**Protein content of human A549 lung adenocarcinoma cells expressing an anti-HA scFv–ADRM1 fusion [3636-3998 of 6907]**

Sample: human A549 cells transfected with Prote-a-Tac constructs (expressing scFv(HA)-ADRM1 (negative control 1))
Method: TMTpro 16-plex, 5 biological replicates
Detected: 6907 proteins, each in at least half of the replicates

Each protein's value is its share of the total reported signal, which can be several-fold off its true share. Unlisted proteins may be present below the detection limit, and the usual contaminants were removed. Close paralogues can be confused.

Regulator of nonsense transcripts 3B (UPF3B): 47 ppm; Cytoskeleton-associated protein 2 (CKAP2): 47 ppm; Diphosphoinositol polyphosphate phosphohydrolase 3-beta (NUDT11): 47 ppm; CCHC-type zinc finger nucleic acid binding protein (CNBP): 47 ppm; Oxysterol-binding protein-related protein 11 (OSBPL11): 47 ppm; WD repeat-containing protein 81 (WDR81): 47 ppm; Short-chain dehydrogenase/reductase 3 (DHRS3): 47 ppm; mRNA-decapping enzyme 1A (DCP1A): 47 ppm; Lysosomal Pro-X carboxypeptidase (PRCP): 47 ppm.
Heme-binding protein 2 (HEBP2): 47 ppm; DNA polymerase subunit gamma-1 (POLG): 47 ppm; Conserved oligomeric Golgi complex subunit 8 (COG8): 47 ppm; Nucleotide exchange factor SIL1 (SIL1): 47 ppm; WD repeat-containing protein 7 (WDR7): 46 ppm; Galactocerebrosidase (GALC): 46 ppm; D-glucuronyl C5-epimerase (GLCE): 46 ppm; Serine hydrolase BPHL (BPHL): 46 ppm; Syntaxin-18 (STX18): 46 ppm.
Transforming protein RhoA (RHOA): 46 ppm; HEAT repeat-containing protein 6 (HEATR6): 46 ppm; Small ribosomal subunit protein uS17m (MRPS17): 46 ppm; Xaa-Pro aminopeptidase 3 (XPNPEP3): 46 ppm; Ubiquitin-conjugating enzyme E2 variant 1 (UBE2V1): 46 ppm; RanBP-type and C3HC4-type zinc finger-containing protein 1 (RBCK1): 46 ppm; Arfaptin-2 (ARFIP2): 46 ppm; Protein S100-A16 (S100A16): 46 ppm; GATOR2 complex protein MIOS (MIOS): 46 ppm.
Transcription initiation factor TFIID subunit 6 (TAF6): 46 ppm; 18S rRNA (guanine-N(7))-methyltransferase (BUD23): 46 ppm; Envoplakin (EVPL): 46 ppm; Mannose-1-phosphate guanylyltransferase catalytic subunit beta (GMPPB): 46 ppm; Conserved oligomeric Golgi complex subunit 3 (COG3): 46 ppm; Histidine--tRNA ligase, mitochondrial (HARS2): 46 ppm; Interferon regulatory factor 3 (IRF3): 46 ppm; COMM domain-containing protein 4 (COMMD4): 46 ppm; Dual specificity protein phosphatase 23 (DUSP23): 46 ppm.
MAGUK p55 subfamily member 2 (MPP2): 46 ppm; MICOS complex subunit MIC27 (APOOL): 46 ppm; Cytochrome b-c1 complex subunit 8 (UQCRQ): 46 ppm; RB1-inducible coiled-coil protein 1 (RB1CC1): 46 ppm; Transmembrane emp24 domain-containing protein 4 (TMED4): 46 ppm; Lipid scramblase CLPTM1L (CLPTM1L): 46 ppm; Queuine tRNA-ribosyltransferase catalytic subunit 1 (QTRT1): 46 ppm; Integrator complex subunit 2 (INTS2): 46 ppm; NADH dehydrogenase [ubiquinone] 1 alpha subcomplex subunit 12 (NDUFA12): 46 ppm.
Chitinase domain-containing protein 1 (CHID1): 46 ppm; Actin-related protein 8 (ACTR8): 46 ppm; SH2/SH3 adapter protein NCK1 (NCK1): 46 ppm; NFATC2-interacting protein (NFATC2IP): 45 ppm; RNA-binding protein 7 (RBM7): 45 ppm; Alpha-N-acetylglucosaminidase (NAGLU): 45 ppm; Zinc finger protein 512B (ZNF512B): 45 ppm; Huntingtin-interacting protein 1-related protein (HIP1R): 45 ppm; Carbonyl reductase [NADPH] 3 (CBR3): 45 ppm.
Tudor domain-containing protein 3 (TDRD3): 45 ppm; Transmembrane protein 230 (TMEM230): 45 ppm; Glycoprotein-N-acetylgalactosamine 3-beta-galactosyltransferase 1 (C1GALT1): 45 ppm; NEDD4-binding protein 1 (N4BP1): 45 ppm; Ubiquitin-fold modifier-conjugating enzyme 1 (UFC1): 45 ppm; Biotin--protein ligase (HLCS): 45 ppm; NADH dehydrogenase [ubiquinone] 1 beta subcomplex subunit 5, mitochondrial (NDUFB5): 45 ppm; Prolyl 3-hydroxylase OGFOD1 (OGFOD1): 45 ppm; Ephrin type-B receptor 4 (EPHB4): 45 ppm.
WASH complex subunit 3 (WASHC3): 45 ppm; Protein Spindly (SPDL1): 45 ppm; ER membrane protein complex subunit 10 (EMC10): 45 ppm; Dehydrogenase/reductase SDR family member 7B (DHRS7B): 45 ppm; Mediator of RNA polymerase II transcription subunit 20 (MED20): 45 ppm; Large ribosomal subunit protein uL4m (MRPL4): 45 ppm; HEAT repeat-containing protein 3 (HEATR3): 45 ppm; tRNA endonuclease ANKZF1 (ANKZF1): 45 ppm; Phosphatidate phosphatase LPIN3 (LPIN3): 45 ppm.
UDP-N-acetylhexosamine pyrophosphorylase (UAP1): 45 ppm; Glutamyl-tRNA(Gln) amidotransferase subunit A, mitochondrial (QRSL1): 45 ppm; Stromal membrane-associated protein 1 (SMAP1): 45 ppm; Regulator of G-protein signaling 10 (RGS10): 45 ppm; Junctional adhesion molecule C (JAM3): 45 ppm; GTPase Era, mitochondrial (ERAL1): 45 ppm; Transmembrane protein 11, mitochondrial (TMEM11): 45 ppm; Zinc finger protein 24 (ZNF24): 45 ppm; CCR4-NOT transcription complex subunit 9 (CNOT9): 45 ppm.
Haloacid dehalogenase-like hydrolase domain-containing protein 2 (HDHD2): 45 ppm; Serine/threonine-protein kinase A-Raf (ARAF): 45 ppm; Activating signal cointegrator 1 complex subunit 1 (ASCC1): 45 ppm; Golgi to ER traffic protein 4 homolog (GET4): 45 ppm; Insulin receptor substrate 4 (IRS4): 45 ppm; Fumarylacetoacetase (FAH): 45 ppm; Nucleoside diphosphate kinase homolog 7 (NME7): 45 ppm; Mitochondrial Rho GTPase 1 (RHOT1): 45 ppm; Microfibrillar-associated protein 1 (MFAP1): 45 ppm.
Selenoprotein H (SELENOH): 45 ppm; Retinaldehyde dehydrogenase 3 (ALDH1A3): 45 ppm; Regulator of microtubule dynamics protein 3 (RMDN3): 45 ppm; Syntaxin-12 (STX12): 45 ppm; Glycogen [starch] synthase, muscle (GYS1): 44 ppm; Transmembrane protein 65 (TMEM65): 44 ppm; Exocyst complex component 6 (EXOC6): 44 ppm; Solute carrier family 2, facilitated glucose transporter member 3 (SLC2A3): 44 ppm; Phosphatidylserine synthase 2 (PTDSS2): 44 ppm.
Polyadenylate-binding protein-interacting protein 2 (PAIP2): 44 ppm; HEAT repeat-containing protein 5A (HEATR5A): 44 ppm; Oxysterol-binding protein-related protein 3 (OSBPL3): 44 ppm; Transcription and mRNA export factor ENY2 (ENY2): 44 ppm; Fidgetin-like protein 1 (FIGNL1): 44 ppm; Zinc finger CCHC domain-containing protein 3 (ZCCHC3): 44 ppm; Phospholipid scramblase 1 (PLSCR1): 44 ppm; 2-(3-amino-3-carboxypropyl)histidine synthase subunit 1 (DPH1): 44 ppm; N-acetylgalactosamine kinase (GALK2): 44 ppm.
tRNA-dihydrouridine(47) synthase [NAD(P)(+)]-like (DUS3L): 44 ppm; Acyl-protein thioesterase 2 (LYPLA2): 44 ppm; Leydig cell tumor 10 kDa protein homolog (C19orf53): 44 ppm; Inositol 1,4,5-trisphosphate-gated calcium channel ITPR1 (ITPR1): 44 ppm; Hsp90 co-chaperone Cdc37-like 1 (CDC37L1): 44 ppm; 3'-5' exoribonuclease 1 (ERI1): 44 ppm; Vacuolar protein sorting-associated protein 18 homolog (VPS18): 44 ppm; Guanine nucleotide-binding protein G(I)/G(S)/G(O) subunit gamma-12 (GNG12): 44 ppm; Coiled-coil domain-containing protein 50 (CCDC50): 44 ppm.
Splicing factor C9orf78 (C9orf78): 44 ppm; Lon protease homolog 2, peroxisomal (LONP2): 44 ppm; Transcriptional regulator QRICH1 (QRICH1): 44 ppm; Solute carrier family 12 member 4 (SLC12A4): 44 ppm; 40S small subunit processome assembly factor 1 (FSAF1): 44 ppm; Echinoderm microtubule-associated protein-like 2 (EML2): 44 ppm; 7SK snRNA methylphosphate capping enzyme (MEPCE): 44 ppm; Protein SCO2 homolog, mitochondrial (SCO2): 44 ppm; Transcription termination factor 4, mitochondrial (MTERF4): 44 ppm.
Mothers against decapentaplegic homolog 5 (SMAD5): 44 ppm; Translocating chain-associated membrane protein 1 (TRAM1): 44 ppm; NADH dehydrogenase [ubiquinone] 1 beta subcomplex subunit 3 (NDUFB3): 44 ppm; Oxidation resistance protein 1 (OXR1): 44 ppm; Peroxisomal biogenesis factor 19 (PEX19): 44 ppm; Terminal nucleotidyltransferase 4B (TENT4B): 44 ppm; Sarcolemmal membrane-associated protein (SLMAP): 44 ppm; Cytochrome b5 reductase 4 (CYB5R4): 44 ppm; Large ribosomal subunit protein bL27m (MRPL27): 44 ppm.
Translocator protein (TSPO): 44 ppm; Abl interactor 2 (ABI2): 44 ppm; Threonylcarbamoyladenosine tRNA methylthiotransferase (CDKAL1): 44 ppm; 28S rRNA (uridine-N(3))-methyltransferase (SPOUT1): 44 ppm; E3 ubiquitin-protein ligase makorin-2 (MKRN2): 44 ppm; Glutaredoxin-related protein 5, mitochondrial (GLRX5): 44 ppm; THO complex subunit 6 (THOC6): 44 ppm; DDB1- and CUL4-associated factor 7 (DCAF7): 44 ppm; E3 ubiquitin-protein ligase RNF181 (RNF181): 44 ppm.
Histone acetyltransferase KAT8 (KAT8): 44 ppm; Calmodulin-regulated spectrin-associated protein 2 (CAMSAP2): 43 ppm; Acyl-coenzyme A diphosphatase NUDT19 (NUDT19): 43 ppm; Sedoheptulokinase (SHPK): 43 ppm; sn-1-specific diacylglycerol lipase ABHD11 (ABHD11): 43 ppm; Putative E3 ubiquitin-protein ligase UBR7 (UBR7): 43 ppm; Protein CMSS1 (CMSS1): 43 ppm; Tubulin gamma-1 chain (TUBG1): 43 ppm; Polynucleotide 5'-hydroxyl-kinase NOL9 (NOL9): 43 ppm.
Ribonuclease H2 subunit A (RNASEH2A): 43 ppm; NPC intracellular cholesterol transporter 1 (NPC1): 43 ppm; Trafficking protein particle complex subunit 13 (TRAPPC13): 43 ppm; General transcription factor 3C polypeptide 2 (GTF3C2): 43 ppm; PALM2-AKAP2 fusion protein (PALM2AKAP2): 43 ppm; Protein PAXX (PAXX): 43 ppm; Rho GTPase-activating protein 18 (ARHGAP18): 43 ppm; rRNA methyltransferase 1, mitochondrial (MRM1): 43 ppm; Trafficking protein particle complex subunit 5 (TRAPPC5): 43 ppm.
Poly [ADP-ribose] polymerase 2 (PARP2): 43 ppm; Vacuolar protein-sorting-associated protein 25 (VPS25): 43 ppm; ELMO domain-containing protein 2 (ELMOD2): 43 ppm; Alpha-ketoglutarate dehydrogenase component 4 (KGD4): 43 ppm; Rac GTPase-activating protein 1 (RACGAP1): 43 ppm; Erythroid differentiation-related factor 1 (EDRF1): 43 ppm; Cytochrome c oxidase subunit 6C (COX6C): 43 ppm; Tripartite motif-containing protein 3 (TRIM3): 43 ppm; Tyrosine-protein phosphatase non-receptor type 9 (PTPN9): 43 ppm.
E3 ubiquitin-protein ligase RNF31 (RNF31): 43 ppm; 1-phosphatidylinositol 4,5-bisphosphate phosphodiesterase eta-1 (PLCH1): 43 ppm; Myocardin-related transcription factor A (MRTFA): 43 ppm; Cell adhesion molecule 1 (CADM1): 43 ppm; DNA-directed RNA polymerase I subunit RPA34 (POLR1G): 43 ppm; Large ribosomal subunit protein uL14m (MRPL14): 43 ppm; Lysosomal acid phosphatase (ACP2): 43 ppm; RNA polymerase II subunit A C-terminal domain phosphatase SSU72 (SSU72): 43 ppm; Ribonucleoside-diphosphate reductase subunit M2 B (RRM2B): 43 ppm.
TBC1 domain family member 4 (TBC1D4): 43 ppm; Kinesin-like protein KIF1C (KIF1C): 43 ppm; Small COPII coat GTPase SAR1B (SAR1B): 43 ppm; E3 SUMO-protein ligase CBX4 (CBX4): 43 ppm; DNA-directed RNA polymerases I, II, and III subunit RPABC3 (POLR2H): 43 ppm; CCR4-NOT transcription complex subunit 11 (CNOT11): 43 ppm; WD repeat-containing protein 74 (WDR74): 43 ppm; Proto-oncogene c-Rel (REL): 43 ppm; SH3 domain-containing protein 19 (SH3D19): 43 ppm.
Coiled-coil domain-containing protein 9 (CCDC9): 43 ppm; High mobility group protein 20A (HMG20A): 43 ppm; Glycerophosphocholine phosphodiesterase GPCPD1 (GPCPD1): 43 ppm; Sterile alpha motif domain-containing protein 1 (SAMD1): 43 ppm; cGMP-inhibited 3',5'-cyclic phosphodiesterase 3A (PDE3A): 43 ppm; Mevalonate kinase (MVK): 42 ppm; Partitioning defective 6 homolog beta (PARD6B): 42 ppm; cAMP-regulated phosphoprotein 19 (ARPP19): 42 ppm; Phosphatidylinositol 3-kinase catalytic subunit type 3 (PIK3C3): 42 ppm.
Death-associated protein kinase 1 (DAPK1): 42 ppm; Alpha-1,3/1,6-mannosyltransferase ALG2 (ALG2): 42 ppm; Glucosamine 6-phosphate N-acetyltransferase (GNPNAT1): 42 ppm; Protein Smaug homolog 2 (SAMD4B): 42 ppm; MHC class II regulatory factor RFX1 (RFX1): 42 ppm; Valine--tRNA ligase, mitochondrial (VARS2): 42 ppm; Sharpin (SHARPIN): 42 ppm; N-alpha-acetyltransferase 16, NatA auxiliary subunit (NAA16): 42 ppm; Legumain (LGMN): 42 ppm.
Protein deacetylase HDAC6 (HDAC6): 42 ppm; ADP-ribosylation factor-like protein 4C (ARL4C): 42 ppm; Poly(A) polymerase gamma (PAPOLG): 42 ppm; RelA-associated inhibitor (PPP1R13L): 42 ppm; Receptor-type tyrosine-protein phosphatase mu (PTPRM): 42 ppm; MIF4G domain-containing protein (MIF4GD): 42 ppm; Rho guanine nucleotide exchange factor 28 (ARHGEF28): 42 ppm; Serpin B8 (SERPINB8): 42 ppm; Ubiquitin-like modifier-activating enzyme 5 (UBA5): 42 ppm.
ADP-ribosylhydrolase ARH3 (ADPRS): 42 ppm; Shiftless antiviral inhibitor of ribosomal frameshifting protein (SHFL): 42 ppm; Dimethyladenosine transferase 1, mitochondrial (TFB1M): 42 ppm; Isocitrate dehydrogenase [NAD] subunit gamma, mitochondrial (IDH3G): 42 ppm; Nuclear factor 1 C-type (NFIC): 42 ppm; Phosphatidylinositol 4-kinase type 2-alpha (PI4K2A): 42 ppm; Dephospho-CoA kinase domain-containing protein (DCAKD): 42 ppm; Presenilin-1 (PSEN1): 42 ppm; DnaJ homolog subfamily C member 21 (DNAJC21): 42 ppm.
WD repeat and FYVE domain-containing protein 1 (WDFY1): 42 ppm; Mediator of RNA polymerase II transcription subunit 24 (MED24): 42 ppm; Periphilin-1 (PPHLN1): 42 ppm; DNA-directed RNA polymerase III subunit RPC4 (POLR3D): 42 ppm; Ras-associated and pleckstrin homology domains-containing protein 1 (RAPH1): 42 ppm; DDB1- and CUL4-associated factor 8 (DCAF8): 42 ppm; Bromodomain-containing protein 8 (BRD8): 42 ppm; Autophagy-related protein 9A (ATG9A): 42 ppm; Protein capicua homolog (CIC): 42 ppm.
AT-rich interactive domain-containing protein 4B (ARID4B): 42 ppm; Sequestosome-1 (SQSTM1): 42 ppm; Integrator complex subunit 10 (INTS10): 42 ppm; Copper homeostasis protein cutC homolog (CUTC): 42 ppm; Phosphatase and actin regulator 4 (PHACTR4): 42 ppm; Ubiquitin-associated domain-containing protein 2 (UBAC2): 42 ppm; Histone PARylation factor 1 (HPF1): 42 ppm; Protein phosphatase Slingshot homolog 3 (SSH3): 42 ppm; Ankyrin repeat domain-containing protein SOWAHC (SOWAHC): 42 ppm.
Heat shock factor protein 1 (HSF1): 42 ppm; PHD and RING finger domain-containing protein 1 (PHRF1): 41 ppm; Selenocysteine-specific elongation factor (EEFSEC): 41 ppm; Phosphatidylserine lipase ABHD16A (ABHD16A): 41 ppm; CDK-activating kinase assembly factor MAT1 (MNAT1): 41 ppm; Polypeptide N-acetylgalactosaminyltransferase 1 (GALNT1): 41 ppm; Tetratricopeptide repeat protein 5 (TTC5): 41 ppm; Non-structural maintenance of chromosomes element 1 homolog (NSMCE1): 41 ppm; Sigma intracellular receptor 2 (TMEM97): 41 ppm.
tRNA (guanine-N(7)-)-methyltransferase non-catalytic subunit WDR4 (WDR4): 41 ppm; Retinoic acid-induced protein 1 (RAI1): 41 ppm; Neuroplastin (NPTN): 41 ppm; Kinesin light chain 4 (KLC4): 41 ppm; ARF GTPase-activating protein GIT2 (GIT2): 41 ppm; Transmembrane protein 41B (TMEM41B): 41 ppm; Mitochondrial import inner membrane translocase subunit TIM14 (DNAJC19): 41 ppm; Transcription initiation factor TFIID subunit 4 (TAF4): 41 ppm; Mitochondrial import inner membrane translocase subunit TIM16 (PAM16): 41 ppm.
CTP synthase 2 (CTPS2): 41 ppm; Serine/threonine-protein kinase 3 (STK3): 41 ppm; Glutamine-dependent NAD(+) synthetase (NADSYN1): 41 ppm; Vacuolar protein sorting-associated protein 51 homolog (VPS51): 41 ppm; Tetraspanin-14 (TSPAN14): 41 ppm; Protein Njmu-R1 (C17orf75): 41 ppm; Vacuolar-sorting protein SNF8 (SNF8): 41 ppm; Trafficking protein particle complex subunit 9 (TRAPPC9): 41 ppm; Mitochondrial import inner membrane translocase subunit Tim17-B (TIMM17B): 41 ppm.
Probable cysteine--tRNA ligase, mitochondrial (CARS2): 41 ppm; Sterol O-acyltransferase 1 (SOAT1): 41 ppm; Proton-coupled zinc antiporter SLC30A1 (SLC30A1): 41 ppm; Transmembrane protein 205 (TMEM205): 41 ppm; Germinal-center associated nuclear protein (MCM3AP): 41 ppm; Tyrosine-protein kinase receptor UFO (AXL): 41 ppm; DNA-directed RNA polymerase III subunit RPC6 (POLR3F): 41 ppm; Dipeptidyl peptidase 2 (DPP7): 41 ppm; Beta-1,4-glucuronyltransferase 1 (B4GAT1): 41 ppm.
Interferon-stimulated gene 20 kDa protein (ISG20): 41 ppm; [F-actin]-monooxygenase MICAL2 (MICAL2): 41 ppm; Tetraspanin-3 (TSPAN3): 41 ppm; Toll-interacting protein (TOLLIP): 41 ppm; Prolyl 3-hydroxylase 3 (P3H3): 41 ppm; Ubiquitin-associated protein 1 (UBAP1): 41 ppm; Neurochondrin (NCDN): 41 ppm; Beta-centractin (ACTR1B): 41 ppm; ADP-ribosylation factor-binding protein GGA2 (GGA2): 41 ppm.
TBC1 domain family member 10B (TBC1D10B): 41 ppm; Cilia- and flagella-associated protein 298 (CFAP298): 41 ppm; Carnosine N-methyltransferase (CARNMT1): 41 ppm; Guanine nucleotide-binding protein G(I)/G(S)/G(T) subunit beta-1 (GNB1): 40 ppm; Galactosylgalactosylxylosylprotein 3-beta-glucuronosyltransferase 3 (B3GAT3): 40 ppm; Origin recognition complex subunit 1 (ORC1): 40 ppm; Ribosome assembly protein METTL17, mitochondrial (METTL17): 40 ppm; RNA binding protein fox-1 homolog 2 (RBFOX2): 40 ppm; NADH dehydrogenase [ubiquinone] 1 alpha subcomplex subunit 5 (NDUFA5): 40 ppm.
Kelch domain-containing protein 4 (KLHDC4): 40 ppm; Secretory carrier-associated membrane protein 4 (SCAMP4): 40 ppm; Persulfide dioxygenase ETHE1, mitochondrial (ETHE1): 40 ppm; Gamma-aminobutyric acid receptor-associated protein-like 2 (GABARAPL2): 40 ppm; Glutamyl-tRNA(Gln) amidotransferase subunit B, mitochondrial (GATB): 40 ppm; Aprataxin (APTX): 40 ppm; Ubiquitin-conjugating enzyme E2 C (UBE2C): 40 ppm; Heparan sulfate 2-O-sulfotransferase 1 (HS2ST1): 40 ppm; AP-2 complex subunit sigma (AP2S1): 40 ppm.
Mitochondrial carnitine/acylcarnitine carrier protein (SLC25A20): 40 ppm; Cytochrome P450 1B1 (CYP1B1): 40 ppm; Kinase suppressor of Ras 1 (KSR1): 40 ppm; Cytoplasmic tRNA 2-thiolation protein 2 (CTU2): 40 ppm; BLOC-1-related complex subunit 5 (BORCS5): 40 ppm; Neuronal calcium sensor 1 (NCS1): 40 ppm; GPI-anchor transamidase (PIGK): 40 ppm; Centrosomal protein of 290 kDa (CEP290): 40 ppm; Intraflagellar transport protein 122 homolog (IFT122): 40 ppm.
Serine/threonine-protein kinase 38-like (STK38L): 40 ppm; UMP-CMP kinase 2, mitochondrial (CMPK2): 40 ppm; Serine/threonine-protein kinase ATR (ATR): 40 ppm; Endonuclease G, mitochondrial (ENDOG): 40 ppm; Ras-related protein Rab-27B (RAB27B): 40 ppm; Calcium/calmodulin-dependent protein kinase type II subunit gamma (CAMK2G): 40 ppm; Pleckstrin homology domain-containing family G member 2 (PLEKHG2): 40 ppm; Cystathionine gamma-lyase (CTH): 40 ppm; COMM domain-containing protein 7 (COMMD7): 40 ppm.
Transmembrane emp24 domain-containing protein 3 (TMED3): 40 ppm; Transcriptional repressor CTCF (CTCF): 40 ppm; DnaJ homolog subfamily C member 5 (DNAJC5): 40 ppm; ATP-dependent RNA helicase DDX19B (DDX19B): 40 ppm; Small ribosomal subunit protein uS11m (MRPS11): 40 ppm; Sacsin (SACS): 40 ppm; Protein Wiz (WIZ): 40 ppm; Alpha-globin transcription factor CP2 (TFCP2): 40 ppm; ORC ubiquitin ligase 1 (OBI1): 40 ppm.
E3 ubiquitin-protein ligase TRIM9 (TRIM9): 40 ppm; Nuclease EXOG, mitochondrial (EXOG): 40 ppm; Ubiquinol-cytochrome c reductase complex assembly factor 1 (UQCC1): 40 ppm; Metal transporter CNNM3 (CNNM3): 40 ppm; Pleckstrin homology domain-containing family A member 5 (PLEKHA5): 40 ppm; NudC domain-containing protein 2 (NUDCD2): 40 ppm; tRNA (guanine-N(7)-)-methyltransferase (METTL1): 40 ppm; Exonuclease 3'-5' domain-containing protein 2 (EXD2): 40 ppm; Regulatory-associated protein of mTOR (RPTOR): 40 ppm.
Serine/threonine-protein kinase Chk1 (CHEK1): 40 ppm; Formin-binding protein 1-like (FNBP1L): 40 ppm; Aurora kinase B (AURKB): 39 ppm; Protein c-Fos (FOS): 39 ppm; ER membrane protein complex subunit 4 (EMC4): 39 ppm; NAD-dependent protein deacetylase sirtuin-3, mitochondrial (SIRT3): 39 ppm; Integrator complex subunit 11 (INTS11): 39 ppm; Transforming growth factor beta-1-induced transcript 1 protein (TGFB1I1): 39 ppm; Small ribosomal subunit protein uS14m (MRPS14): 39 ppm.
TBC1 domain family member 10A (TBC1D10A): 39 ppm; Transcription factor Sp1 (SP1): 39 ppm; Peroxisomal 2,4-dienoyl-CoA reductase [(3E)-enoyl-CoA-producing] (DECR2): 39 ppm; Vacuolar protein sorting-associated protein 26B (VPS26B): 39 ppm; Intraflagellar transport protein 81 homolog (IFT81): 39 ppm; Cytochrome P450 20A1 (CYP20A1): 39 ppm; Transducin-like enhancer protein 4 (TLE4): 39 ppm; Non-homologous end-joining factor 1 (NHEJ1): 39 ppm; Membrane-bound acylglycerophosphatidylinositol O-acyltransferase MBOAT7 (MBOAT7): 39 ppm.
U6 snRNA-associated Sm-like protein LSm6 (LSM6): 39 ppm; Importin-8 (IPO8): 39 ppm; Adaptin ear-binding coat-associated protein 1 (NECAP1): 39 ppm.